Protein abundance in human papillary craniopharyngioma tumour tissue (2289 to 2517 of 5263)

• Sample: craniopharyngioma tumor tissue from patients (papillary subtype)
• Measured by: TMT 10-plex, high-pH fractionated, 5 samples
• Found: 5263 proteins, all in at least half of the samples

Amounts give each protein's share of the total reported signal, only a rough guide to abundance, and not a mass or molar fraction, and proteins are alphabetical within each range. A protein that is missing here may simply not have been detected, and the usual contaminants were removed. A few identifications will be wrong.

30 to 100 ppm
• Ig heavy chain variable region (A0A068LKR7)
• Testis tissue sperm-binding protein Li 76m (A0A140VKF9)
• Proteasome subunit beta type (A0A1U9X8E3)
• cDNA FLJ77826, highly similar to Homo sapiens BCS1-like (yeast), mRNA (A8JZZ8)
• Tyrosine-protein kinase (A8K3B6)
• cDNA FLJ76257, highly similar to Homo sapiens DIP13 beta (DIP13B), mRNA (A8K3E7)
• cDNA FLJ75725, highly similar to Homo sapiens vesicle transport through interaction with t-SNAREs homolog 1B (yeast) (VTI1B), mRNA (A8K6M4)
• cDNA FLJ78674, highly similar to Homo sapiens desmocollin type 4 (A8K6T3)
• cDNA FLJ77615, highly similar to Homo sapiens nucleolar complex associated 3 homolog (S. cerevisiae) (NOC3L), mRNA (A8K905)
• AAK1
• AARS2
• ABCF3
• ACE
• ACP2
• ACSL4
• ADK
• ADPGK
• ADRM1
• AK4
• ANP32B
• ARHGEF2
• ARMCX1
• ATL2
• ATP2A3
• ATP6AP1
• AZU1
• cDNA, FLJ92661, highly similar to Homo sapiens microtubule-associated protein, RP/EB family, member 3 (MAPRE3), mRNA (B2R5W6)
• Serine/threonine-protein phosphatase (B2R6R6)
• cDNA, FLJ93141, highly similar to Homo sapiens coagulation factor XIII, A1 polypeptide (F13A1), mRNA (B2R6V9)
• cDNA, FLJ93375, highly similar to Homo sapiens ZW10, kinetochore associated, homolog (Drosophila) (ZW10), mRNA (B2R7C2)
• Carboxymethylenebutenolidase homolog (B2RD36)
• cDNA, FLJ96587, highly similar to Homo sapiens SUMO-1 activating enzyme subunit 2 (UBA2), mRNA (B2RDF5)
• cDNA FLJ12434 fis, clone NT2RM1000037, highly similar to Homo sapiens KIAA0690 protein (B3KMR5)
• 10-formyltetrahydrofolate dehydrogenase (B4DTU7)
• cDNA FLJ54395, highly similar to Inter-alpha-trypsin inhibitor heavy chain H1 (B7Z8B6)
• BAG6
• BCKDK
• BCLAF1
• BPNT2
• BRIX1
• C1orf33
• CALB1
• CAMP
• CAVIN3
• CCDC6
• CD200
• CD207
• CD209
• CEACAM6
• CFHR1
• CHMP3
• CHMP6
• CHTOP
• CLIC4
• COG2
• COG4
• COL11A1
• CORO7
• CYP51A1
• DDT
• DENR
• DGKA
• DHODH
• DHRS3
• DHRS4
• DHTKD1
• DOCK11
• DTNA
• DYNLRB1
• ECPAS
• EFHA1
• EHD3
• EPHX2
• ERGIC3
• ERI3
• EXOC6B
• EXOC7
• EXOC8
• FAM177A1
• FAM210A
• FAM49B
• FAM91A1
• FTO
• GAK
• GFER
• GIMAP1-GIMAP5
• GIPC1
• GMPPA
• GMPPB
• GSK3B
• H3-7
• HABP2
• HAGH
• HBEBP2BPA
• hCG_2025883
• HDGFL2
• HEL-S-71
• HLA-B
• HLA-DPB1
• HLA-DRB1
• IFIT1
• IGFBP7
• IGM
• IKBKB
• ITGA2B
• ITPRID2
• ITSN1
• KANK2
• KIF2A
• LGP1
• LHPP
• LIMS4
• LNPK
• LPCAT1
• LRRFIP1
• LSP1
• LSR
• LTBP4
• MAP2K3
• MARK3
• MATN2
• MBNL1
• MBOAT2
• MCEE
• MFSD10
• MIPEP
• MMRN1
• MOV10
• MRPL16
• MRPL22
• MRPL44
• MRPL58
• MRPS15
• MRPS31
• MRPS7
• MTHFD1L
• MTPN
• MYO1G
• MYO9B
• N-PAC
• NDUFA12
• NDUFB7
• NEDD4
• NEFH
• NIT1
• NPNT
• NSUN2
• NUP88
• OCIAD2
• OCRL
• ODR4
• PADI2
• PAFAH1B3
• PAM
• PAPLN
• PCNA
• PGAP1
• PGIS
• PHF5A
• PHP14
• PHYHD1
• PIGG
• PLCD3
• PLD1
• PLEKHA5
• PLVAP
• PLXNA1
• PLXNB1
• PNPLA6
• POTEJ
• PTK2
• PTK7
• PURB
• Gamma-G globin (Q14403)
• Ig-like domain-containing protein (Q6PJG0)
• cDNA FLJ41981 fis, clone SMINT2011888, highly similar to Protein Tro alpha1 H,myeloma (Q6ZVX0)
• RAB12
• RAB25
• RAB5A
• RAP1GDS1
• RCC2
• RER1
• RPRD1B
• RRAS2
• SAA2-SAA4
• SAE1
• SBF1
• SCAMP4
• SDF4
• SDHC
• SKIC8
• SLC12A6
• SLC30A9
• SLC35B2
• SLC39A14
• SNRPA1
• SNRPB2
• SORBS3
• SOSTDC1
• SPG20
• STON2
• STUB1
• STX5
• SYBL1
• TCOF1
• TGOLN2
• TJP2
• TMC4
• TMCO1
• TNR
• TRAPPC5
• TRIM2
• TRIM47
• TSC22D1
• TSPAN14
• TUBGCP2
• TXNDC12
• TXNRD1
• UFD1
• UMPS
• UTP20
• VPS28
• VPS45
• WDR44
• WDR5
• WDR7
• WNK1
• XPNPEP1
• ZFR